**Rattus norvegicus Ttc21b – Tetratricopeptide repeat domain 21B**

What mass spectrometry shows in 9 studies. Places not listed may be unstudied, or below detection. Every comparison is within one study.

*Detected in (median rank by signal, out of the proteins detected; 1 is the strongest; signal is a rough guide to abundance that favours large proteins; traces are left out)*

• spermatocytes [#490 of 4300 (1 study)]
• spermatids [#620 of 4200 (1 study)]
• INS-1E cells [#2300 of 10000 (1 study)]
• testis [#1800 of 4400 (2 studies, 1600 to 2000)]
• Sertoli cells [#2100 of 4400 (1 study)]
• kidney [#3000 of 7600 (2 studies, 2900 to 3000)]
• neurointermediate lobe of pituitary [#3500 of 7300 (2 studies, 2600 to 4500)]
• heart primordium [#4500 of 7200 (1 study)]

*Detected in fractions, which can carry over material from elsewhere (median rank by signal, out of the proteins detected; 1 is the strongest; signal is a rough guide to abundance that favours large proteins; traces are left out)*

• INS-1E cells, membranes [#1300 of 9300 (1 study)]

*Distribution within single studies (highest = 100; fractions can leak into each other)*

• testis 100, kidney 9, lung 8
• fractions of INS-1E cells: membranes 100, whole 47, nucleus 32, cytoplasm 28

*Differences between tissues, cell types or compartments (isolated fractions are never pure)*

• cytoplasm vs total lysate [Rattus norvegicus INS-1E cells]: 2.2× lower (n=3)
• membrane fraction vs total lysate [Rattus norvegicus INS-1E cells]: 1.7× higher (n=3)
• nucleus vs total lysate [Rattus norvegicus INS-1E cells]: 1.5× lower (n=3)
• testis vs kidney [Rattus norvegicus]: 12× higher (n=4)